Cystathionine (entries 1 to 202 of 405)

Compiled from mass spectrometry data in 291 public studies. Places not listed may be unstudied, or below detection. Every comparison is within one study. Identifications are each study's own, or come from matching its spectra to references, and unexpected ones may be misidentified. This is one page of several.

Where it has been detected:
* blood plasma (Homo sapiens) [28 studies]
* liver (Mus musculus) [20 studies]
* blood serum (Homo sapiens) [14 studies]
* blood plasma (Mus musculus) [10 studies]
* urine (Homo sapiens) [9 studies]
* blood serum (Mus musculus) [8 studies]
* cecal contents (Mus musculus) [8 studies]
* brain (Mus musculus) [7 studies]
* K562 cells (Homo sapiens) [6 studies]
* gastrocnemius muscle (Mus musculus) [5 studies]
* heart (Mus musculus) [5 studies]
* kidney (Mus musculus) [5 studies]
* liver (Rattus norvegicus) [5 studies]
* cultured cells (Saccharomyces cerevisiae) [5 studies]
* HEK293T cells (Homo sapiens) [4 studies]
* urine (Mus musculus) [4 studies]
* hippocampus (Mus musculus) [4 studies]
* spleen (Mus musculus) [4 studies]
* liver (Homo sapiens) [3 studies]
* blood (Homo sapiens) [3 studies]
* HEK293 cells (Homo sapiens) [3 studies]
* feces (Mus musculus) [3 studies]
* bone marrow-derived macrophages (Mus musculus) [3 studies]
* infected red blood cells (Plasmodium falciparum with Homo sapiens) [3 studies]
* hippocampus (Rattus norvegicus) [3 studies]
* larva (Danio rerio) [2 studies]
* liver (Danio rerio) [2 studies]
* prostate cancer cell lines (Homo sapiens) [2 studies]
* stomach cancer cell lines (Homo sapiens) [2 studies]
* thyroid cancer cells (Homo sapiens) [2 studies]
* urinary tract cancer cells (Homo sapiens) [2 studies]
* pancreas (Homo sapiens) [2 studies]
* feces (Homo sapiens) [2 studies]
* U2OS cells (Homo sapiens) [2 studies]
* A549 cells (Homo sapiens) [2 studies]
* cerebrospinal fluid (Homo sapiens) [2 studies]
* SEM cells (Homo sapiens) [2 studies]
* quadriceps muscle (Mus musculus) [2 studies]
* skeletal muscle (Mus musculus) [2 studies]
* urine (Mus musculus with Clostridium sporogenes) [2 studies]
* cecum (Mus musculus) [2 studies]
* cerebral cortex (Mus musculus) [2 studies]
* retina (Mus musculus) [2 studies]
* frontal cortex (Mus musculus) [2 studies]
* cortex (Mus musculus) [2 studies]
* right ventricle (Rattus norvegicus) [2 studies]
* blood plasma (Rattus norvegicus) [2 studies]
* lung (Rattus norvegicus) [2 studies]
* sea ice (microbial community) [2 studies]
* eggs (Aedes albopictus) [1 study]
* whole animal (Aphaenogaster picea) [1 study]
* cultured cells (Beauveria bassiana) [1 study]
* skeletal muscle (Bos taurus) [1 study]
* whole animal (Caenorhabditis elegans) [1 study]
* L1 larva (Caenorhabditis elegans) [1 study]
* cultured cells (Candida albicans) [1 study]
* duodenum (Canis lupus familiaris) [1 study]
* ileum (Canis lupus familiaris) [1 study]
* colon (Canis lupus familiaris) [1 study]
* rectum (Canis lupus familiaris) [1 study]
* blood serum (Canis lupus familiaris) [1 study]
* MDCK cells (Canis lupus familiaris) [1 study]
* cultured cells (Cryptococcus neoformans) [1 study]
* brain (Danio rerio) [1 study]
* eye (Danio rerio) [1 study]
* fin (Danio rerio) [1 study]
* intestine (Danio rerio) [1 study]
* blood serum (Danio rerio) [1 study]
* whole body (Drosophila melanogaster) [1 study]
* larva (Drosophila melanogaster) [1 study]
* head (Drosophila melanogaster) [1 study]
* whole body (Drosophila pseudoobscura) [1 study]
* whole body (Drosophila sechellia) [1 study]
* whole body (Drosophila simulans) [1 study]
* larva (Duponchelia fovealis) [1 study]
* fruit (Eriobotrya japonica) [1 study]
* autonomic ganglia cancer cell lines (Homo sapiens) [1 study]
* biliary tract cancer cell lines (Homo sapiens) [1 study]
* bone cancer cell lines (Homo sapiens) [1 study]
* breast cancer cell lines (Homo sapiens) [1 study]
* central nervous system cancer cell lines (Homo sapiens) [1 study]
* endometrium cancer cell lines (Homo sapiens) [1 study]
* haematopoietic and lymphoid cancer cell lines (Homo sapiens) [1 study]
* kidney cancer cell lines (Homo sapiens) [1 study]
* large intestine cancer cell lines (Homo sapiens) [1 study]
* liver cancer cell lines (Homo sapiens) [1 study]
* lung cancer cell lines (Homo sapiens) [1 study]
* esophagus cancer cell lines (Homo sapiens) [1 study]
* ovary cancer cell lines (Homo sapiens) [1 study]
* pancreas cancer cell lines (Homo sapiens) [1 study]
* pleura cancer cell lines (Homo sapiens) [1 study]
* salivary gland cancer cell lines (Homo sapiens) [1 study]
* skin cancer cell lines (Homo sapiens) [1 study]
* soft tissue cancer cell lines (Homo sapiens) [1 study]
* upper aerodigestive tract cancer cell lines (Homo sapiens) [1 study]
* PLC cells (Homo sapiens) [1 study]
* tumor-infiltrating myeloid cells (Homo sapiens) [1 study]
* scalp (Homo sapiens) [1 study]
* pancreatic cyst fluid (Homo sapiens) [1 study]
* pluripotent stem cells (Homo sapiens) [1 study]
* prostate (Homo sapiens) [1 study]
* bone marrow plasma (Homo sapiens) [1 study]
* HT-29 cells (Homo sapiens) [1 study]
* breast milk (Homo sapiens) [1 study]
* HepG2 cells (Homo sapiens) [1 study]
* neuroblastoma cell lines (Homo sapiens) [1 study]
* osteosarcoma cell lines (Homo sapiens) [1 study]
* ovarian cancer cell lines (Homo sapiens) [1 study]
* pancreatic cancer cell lines (Homo sapiens) [1 study]
* soft tissue sarcoma cells (Homo sapiens) [1 study]
* upper aerodigestive cancer cells (Homo sapiens) [1 study]
* skin fibroblasts (Homo sapiens) [1 study]
* cord blood plasma (Homo sapiens) [1 study]
* blood serum (Homo sapiens with Plasmodium falciparum) [1 study]
* fibroblasts (Homo sapiens) [1 study]
* OVCAR-8 cells (Homo sapiens) [1 study]
* NCI/ADR-RES cells (Homo sapiens) [1 study]
* MCF7 cells (Homo sapiens) [1 study]
* 8988T cells (Homo sapiens) [1 study]
* CAR T cells (Homo sapiens) [1 study]
* HK-2 cells (Homo sapiens) [1 study]
* 786-O cells (Homo sapiens) [1 study]
* 786-M1A cells (Homo sapiens) [1 study]
* HOG cells (Homo sapiens) [1 study]
* midbrain organoids (Homo sapiens) [1 study]
* neutrophils (Homo sapiens) [1 study]
* fallopian tube epithelial cells (Homo sapiens) [1 study]
* ovarian cancer cells (Homo sapiens) [1 study]
* UOK262 cells (Homo sapiens) [1 study]
* left ventricle (Homo sapiens) [1 study]
* A549 cells (Homo sapiens with Rickettsia parkeri) [1 study]
* cerebellum (Homo sapiens) [1 study]
* inferior temporal gyrus (Homo sapiens) [1 study]
* prostate tumor xenograft (Homo sapiens with Mus musculus) [1 study]
* multiple myeloma cells (Homo sapiens) [1 study]
* tumor-associated myeloid cells (Homo sapiens) [1 study]
* esophagus (Homo sapiens) [1 study]
* KURAMOCHI cells (Homo sapiens) [1 study]
* primary tumor (Homo sapiens) [1 study]
* metastatic tumor (Homo sapiens) [1 study]
* glioblastoma cells (Homo sapiens) [1 study]
* JHOC-5 cells (Homo sapiens) [1 study]
* skin-derived cells (Homo sapiens) [1 study]
* pulmonary artery smooth muscle cells (Homo sapiens) [1 study]
* lymphoblastoid cells (Homo sapiens) [1 study]
* HT-1080 cells (Homo sapiens) [1 study]
* MDA-MB-231 cells (Homo sapiens) [1 study]
* T cells (Homo sapiens) [1 study]
* MIA PaCa-2 cells (Homo sapiens) [1 study]
* IMR-90 cells (Homo sapiens) [1 study]
* H1299 cells (Homo sapiens) [1 study]
* A-498 cells (Homo sapiens) [1 study]
* UMRC-2 cells (Homo sapiens) [1 study]
* UMRC-6 cells (Homo sapiens) [1 study]
* clear cell renal cell carcinoma (Homo sapiens) [1 study]
* kidney (Homo sapiens) [1 study]
* cerebral cortex (Homo sapiens) [1 study]
* lymphoblastoid cell lines (Homo sapiens) [1 study]
* neural progenitor cells (Homo sapiens) [1 study]
* iPSC-derived neural progenitor cells (Homo sapiens) [1 study]
* iPSC-derived forebrain neurons (Homo sapiens) [1 study]
* iPSC-derived forebrain excitatory neurons (Homo sapiens) [1 study]
* 143B cells (Homo sapiens) [1 study]
* 143B cells (Homo sapiens with Saccharomyces cerevisiae) [1 study]
* NALM-6 cells (Homo sapiens) [1 study]
* glioma stem cells (Homo sapiens) [1 study]
* liver (Macaca fascicularis) [1 study]
* hepatic portal vein serum (Macaca fascicularis) [1 study]
* blood plasma (Macaca mulatta) [1 study]
* juvenile (Metacarcinus magister) [1 study]
* blood plasma (Mirounga angustirostris) [1 study]
* gut (Mus musculus) [1 study]
* bone marrow (Mus musculus) [1 study]
* hindbrain (Mus musculus) [1 study]
* induced pluripotent stem cells (Mus musculus) [1 study]
* embryonic stem cells (Mus musculus) [1 study]
* feces (Mus musculus with Bacteroides acidifaciens) [1 study]
* feces (Mus musculus with Escherichia coli) [1 study]
* cecal contents (Mus musculus with Clostridioides difficile) [1 study]
* tumor interstitial fluid (Mus musculus) [1 study]
* anterior cortex (Mus musculus) [1 study]
* soft tissue sarcoma (Mus musculus) [1 study]
* urine (Mus musculus with Bacteroides thetaiotaomicron with Collinsella aerofaciens with Eubacterium rectale with Parabacteroides distasonis with Edwardsiella tarda) [1 study]
* urine (Mus musculus with Bacteroides thetaiotaomicron with Collinsella aerofaciens with Eubacterium rectale with Parabacteroides distasonis with Edwardsiella tarda with Clostridium sporogenes) [1 study]
* urine (Mus musculus with Bacteroides thetaiotaomicron) [1 study]
* urine (Mus musculus with Anaerostipes sp.) [1 study]
* urine (Mus musculus with Citrobacter portucalensis) [1 study]
* cecal contents (Mus musculus with Bacteroides thetaiotaomicron) [1 study]
* cecal contents (Mus musculus with Clostridium sporogenes) [1 study]
* cecal contents (Mus musculus with Anaerostipes sp.) [1 study]
* cecal contents (Mus musculus with Citrobacter portucalensis) [1 study]
* feces (Mus musculus with Bacteroides thetaiotaomicron) [1 study]
* feces (Mus musculus with Clostridium sporogenes) [1 study]
* feces (Mus musculus with Anaerostipes sp.) [1 study]
* feces (Mus musculus with Citrobacter portucalensis) [1 study]
* blood serum (Mus musculus with Anaerostipes sp.) [1 study]
* blood serum (Mus musculus with Citrobacter portucalensis) [1 study]
* blood plasma (Mus musculus with Plasmodium chabaudi) [1 study]
* hypothalamus (Mus musculus) [1 study]
* medulla (Mus musculus) [1 study]
* midbrain (Mus musculus) [1 study]
* olfactory bulb (Mus musculus) [1 study]